Title: RREB1 Ras-responsive element-binding protein 1 in Homo sapiens [Q92766] (entries 1 to 181 of 363)

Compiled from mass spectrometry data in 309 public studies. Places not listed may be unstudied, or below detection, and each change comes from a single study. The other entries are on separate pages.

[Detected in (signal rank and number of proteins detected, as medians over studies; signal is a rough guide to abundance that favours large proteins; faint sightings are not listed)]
D283 Med cells; #610 of 9600 (1 study)
KBM-7 cells; #1700 of 7500 (1 study)
NCI-H929 cells; #1900 of 8500 (1 study)
NALM-6 cells; #1800 of 8100 (1 study)
BT-20 cells; #1800 of 8100 (1 study)
OCI-Ly1 cells; #1900 of 7900 (1 study)
pancreas; #1800 of 6200 (1 study)
JJN-3 cells; #2200 of 8400 (1 study)
PLB-985 cells; #1800 of 5900 (1 study)
NB4 cells; #1900 of 6000 (1 study)
SCC13 cells; #1600 of 4400 (1 study)
LS180 cells; #2600 of 11000 (1 study)
VL-17A cells; #2100 of 6100 (1 study)
RC-K8 cells; #2500 of 7800 (1 study)
NCI-H1568 cells; #2400 of 7200 (1 study)
K029A cells; #2400 of 6600 (1 study)
THP-1 cells; #2300 of 6100 (10 studies, middle half 2000 to 2800)
iPSC-derived cardiomyocytes; #3100 of 11000 (1 study)
MDA-MB-468 cells; #2400 of 6700 (3 studies, 2400 to 2900)
SET-2 cells; #2300 of 5900 (1 study)
Huh7 cells (Homo sapiens with SARS coronavirus); #2400 of 6500 (1 study)
PL-21 cells; #2300 of 5700 (1 study)
Mono-Mac-6 cells; #2400 of 6000 (1 study)
HL-60 cells; #2400 of 5800 (2 studies, 2100 to 2600)
ML-2 cells; #2400 of 5800 (1 study)
THP-1 cells (Homo sapiens with Semliki Forest virus); #2200 of 4900 (1 study)
UT-7 cells; #2400 of 5900 (1 study)
HEL92.1.7 cells; #2400 of 5800 (1 study)
MEL202 R625G-DEG cells; #2800 of 7900 (1 study)
iPSC-derived microglia; #2500 of 6500 (1 study)
ovarian clear cell carcinoma cells; #2500 of 6100 (1 study)
Huh7 cells (Homo sapiens with MERS coronavirus); #2700 of 6900 (1 study)
OCI-AML5 cells; #2500 of 5900 (1 study)
KYSE-270 cells; #3000 of 8300 (1 study)
trophoblast stem cells; #2200 of 4400 (1 study)
EOL-1 cells; #2500 of 5900 (1 study)
BeWo b30 cells; #2100 of 4000 (1 study)
A549 cells (Homo sapiens with Influenza A virus); #3100 of 8800 (2 studies, 1400 to 4800)
SIG-M5 cells; #2600 of 5800 (1 study)
KG-1 cells; #2600 of 6000 (1 study)
Ishikawa cells; #2800 of 6800 (1 study)
Huh7 cells (Homo sapiens with Severe acute respiratory syndrome coronavirus 2); #3000 of 7600 (1 study)
U937 cells; #2500 of 5400 (4 studies, 2000 to 3000)
MM6 cells; #2700 of 5900 (1 study)
293T cells; #3100 of 7600 (1 study)
ME-1 cells; #2700 of 5800 (1 study)
N/TERT-1 keratinocytes; #2900 of 6900 (1 study)
peripheral blood AML blasts; #2600 of 5500 (1 study)
OCI-AML2 cells; #2600 of 5200 (2 studies, 2300 to 2800)
KM12 cells; #2900 of 6700 (1 study)
low-grade serous ovarian carcinoma cell lines; #2600 of 5500 (1 study)
naive pluripotent stem cells; #2300 of 4300 (1 study)
293T cells (Homo sapiens with Severe acute respiratory syndrome coronavirus 2); #3100 of 7600 (1 study)
Kasumi-1 cells; #2400 of 4500 (3 studies, 2000 to 2500)
K562 cells; #3000 of 7000 (17 studies, middle half 2300 to 3500)
cancer cell lines; #3100 of 6900 (2 studies, 2700 to 3500)
Flp-In T-REx 293 cells; #3400 of 8300 (1 study)
HCT-15 cells; #2900 of 5900 (2 studies, 2800 to 3000)
MOLM-13 cells; #3300 of 7600 (2 studies, 2200 to 4400)
Caco-2 cells; #3100 of 6800 (3 studies, 540 to 4000)
SNU-423 cells; #3100 of 6600 (1 study)
MV4-11 cells; #3100 of 6700 (5 studies, 2100 to 4400)
CD34+ hematopoietic stem/progenitor cells; #3200 of 7000 (1 study)
HEK293T cells (Homo sapiens with Severe acute respiratory syndrome coronavirus 2); #2800 of 5200 (1 study)
OE33 cells; #2600 of 4600 (2 studies, 2200 to 3000)
MM.1S cells; #3200 of 7100 (2 studies, 2800 to 3700)
H441 cells; #3400 of 7700 (2 studies, 3300 to 3500)
QH cells; #2300 of 3500 (1 study)
OCI-AML3 cells; #3000 of 6000 (1 study)
22Rv1 cells; #3100 of 6200 (2 studies, 2500 to 3700)
SK-MEL-28 cells; #4100 of 11000 (1 study)
HMC3 cells; #3600 of 8100 (2 studies, 3100 to 4100)
HEK293 Flp-In cells; #3700 of 8400 (1 study)
embryonic stem cells; #3700 of 8000 (4 studies, 2200 to 4600)
iPSC-derived retinal pigment epithelium; #3600 of 7600 (1 study)
Huh7 cells; #3600 of 7500 (6 studies, 2600 to 4900)
mammary xenograft tumor (Homo sapiens with Mus musculus); #3800 of 8100 (1 study)
Hep3B2.1-7 cells; #3400 of 6600 (1 study)
KG-1a cells; #3300 of 6000 (1 study)
patient-derived tumoroids; #3500 of 6600 (1 study)
fibroblasts (Homo sapiens with Murine respirovirus); #3700 of 7300 (1 study)
LM2 cells; #3700 of 7400 (1 study)
breast tumor; #2900 of 4600 (1 study)
HaCaT cells (Homo sapiens with Human alphaherpesvirus 1); #3300 of 5800 (1 study)
MCF-7 cells; #3900 of 7800 (9 studies, middle half 2600 to 4900)
Jurkat cells; #3900 of 7700 (5 studies, 2000 to 5800)
peripheral blood leukemia cells; #3300 of 5600 (3 studies, 2700 to 3700)
AML cells; #3300 of 5700 (3 studies, 2200 to 3700)
SKM-1 cells; #3400 of 6000 (1 study)
SK-BR-3 cells; #3300 of 5700 (2 studies, 3100 to 3500)
Merkel cell carcinoma xenograft tumor (Homo sapiens with Mus musculus); #4600 of 11000 (1 study)
Panc 10.05 cells; #3300 of 5500 (1 study)
A549 cells (Homo sapiens with Influenza B virus); #3300 of 5300 (1 study)
skin tumor; #3600 of 6500 (1 study)
SUM159PT cells; #3700 of 6800 (2 studies, 3000 to 4500)
MOLT-4 cells; #3600 of 6100 (1 study)
HCT116 cells; #4200 of 8500 (6 studies, 3800 to 6300)
cultured breast cell line; #3800 of 6900 (1 study)
Caco-2 cells (Homo sapiens with Severe acute respiratory syndrome coronavirus 2); #3600 of 6100 (2 studies, 3200 to 3900)
Ewing sarcoma xenograft tumors (Homo sapiens with Mus musculus); #3400 of 5600 (1 study)
gastric cancer cell lines; #3900 of 7500 (1 study)
HepG2 cells; #4000 of 7700 (11 studies, middle half 3600 to 4500)
trophectoderm-like cells; #4300 of 8600 (1 study)
HEK293T cells; #3900 of 7300 (13 studies, middle half 3500 to 4700)
colon organoids; #4000 of 7500 (1 study)
T-ALL cells; #4000 of 7500 (1 study)
tumor; #3700 of 6200 (1 study)
fibroblasts (Homo sapiens with Human betaherpesvirus 5); #3900 of 6900 (1 study)
kidney tubular epithelial cells; #4500 of 9200 (1 study)
HFFF-TERT fibroblasts (Homo sapiens with Human betaherpesvirus 5); #4100 of 7800 (1 study)
liver; #3700 of 6300 (2 studies, 3100 to 4300)
esophagus; #3700 of 6000 (1 study)
urothelial cells (Homo sapiens with BK polyomavirus); #4100 of 7500 (1 study)
bone marrow plasma cells; #3700 of 5900 (1 study)
urothelial cells; #4100 of 7500 (1 study)
mesenchymal stem cells; #4000 of 6900 (2 studies, 2700 to 5200)
colon goblet cells; #3900 of 6800 (1 study)
CD4+ T cells; #4200 of 7700 (1 study)
HFFF-TERT fibroblasts (Homo sapiens with human cytomegalovirus); #4100 of 7300 (1 study)
colon cancer cells; #3800 of 6100 (1 study)
RS4;11 cells; #3700 of 5800 (1 study)
SW620 cells; #4300 of 7900 (1 study)
intestinal organoid monolayers (Homo sapiens with microbial community); #3900 of 6300 (1 study)
MDA-MB-231 cells; #4700 of 9300 (5 studies, 3100 to 6100)
OV231 cells; #4100 of 7200 (1 study)
MCF7 and T47D cells; #4200 of 7400 (1 study)
SNU-C5 cells; #4400 of 8000 (1 study)
OVCAR-3 cells; #4500 of 8700 (2 studies, 3900 to 5200)
MDA-MB-231-LM2 cells; #3700 of 5600 (1 study)
induced pluripotent stem cells; #4300 of 7700 (10 studies, middle half 3800 to 4700)
SNU-C5 cells (Homo sapiens with Escherichia coli); #4700 of 9100 (1 study)
HEK293 cells; #4300 of 7600 (16 studies, middle half 3700 to 4700)
1321N1 cells; #5200 of 11000 (1 study)
SU.86.86 cells; #4500 of 7900 (1 study)
HaCaT cells; #4600 of 8400 (3 studies, 3200 to 5100)
T47D cells; #3800 of 5600 (1 study)
THP-1 macrophages; #4000 of 6300 (2 studies, 3800 to 4200)
fibroblasts; #4400 of 7500 (2 studies, 3600 to 5100)
induced hepatocytes; #3900 of 5900 (1 study)
GP2d cells; #4200 of 6700 (1 study)
ovarian tumor; #4300 of 7300 (1 study)
Calu-3 cells; #4400 of 7400 (2 studies, 3600 to 5100)
SW480 cells; #4500 of 7900 (3 studies, 3700 to 4600)
MEG-01 cells; #4400 of 7400 (1 study)
A549 cells; #4800 of 8600 (4 studies, 4300 to 5300)
H460 cells; #4100 of 6500 (1 study)
prostate cancer cells; #5000 of 9600 (1 study)
AML blasts; #3900 of 5800 (2 studies, 3500 to 4300)
proximal tubular epithelial cells; #4100 of 6400 (1 study)
NCI-H660 cells; #5000 of 9500 (1 study)
iPSC-derived cardiac cells; #4300 of 6800 (1 study)
TT cells; #4700 of 8100 (1 study)
foreskin fibroblasts; #4900 of 9000 (1 study)
OVCAR-8 cells; #4100 of 6300 (2 studies, 3800 to 4500)
RKO cells; #4400 of 7000 (1 study)
EGI-1 cells; #4000 of 5800 (1 study)
MCF10A cells; #4200 of 6300 (3 studies, 3700 to 5200)
MD55A3 cells; #4600 of 7700 (1 study)
HMy2.C1R cells; #4600 of 7700 (1 study)
DLD-1 cells; #5100 of 9300 (2 studies, 5000 to 5200)
LS1034 cells; #4700 of 7900 (1 study)
lung; #5300 of 9800 (2 studies, 4800 to 5800)
choroid plexus organoids; #4300 of 6300 (1 study)
SEM cells; #4900 of 8100 (1 study)
renal proximal tubular epithelial cells; #4700 of 7500 (1 study)
HPAC cells; #4300 of 6100 (1 study)
BT-474 cells; #4200 of 6100 (3 studies, 2900 to 4300)
OECM-1 cells; #4500 of 6700 (1 study)
cancer-associated fibroblasts; #4400 of 6400 (1 study)
THP-1 macrophages (Homo sapiens with Vaccinia virus); #4600 of 7200 (1 study)
HAP1 cells; #4600 of 7100 (7 studies, 2900 to 5700)
LNCaP cells; #4400 of 6300 (3 studies, 4000 to 4900)
renal proximal tubular epithelial cells (Homo sapiens with BK polyomavirus); #4800 of 7500 (1 study)
HT-1080 cells; #5100 of 8500 (2 studies, 4600 to 5500)
COR-L24 cells; #5100 of 8500 (1 study)
HT-29 cells; #4800 of 7500 (5 studies, 1800 to 4900)
Calu-3 cells (Homo sapiens with Severe acute respiratory syndrome coronavirus 2); #4800 of 7400 (3 studies, 4100 to 5100)
MIA PaCa-2 cells; #4600 of 7000 (3 studies, 3100 to 5900)
brain endothelial cells; #5200 of 8500 (1 study)
VCaP cells; #4700 of 7100 (1 study)
HFFF2 cells (Homo sapiens with Human betaherpesvirus 5); #4700 of 6800 (1 study)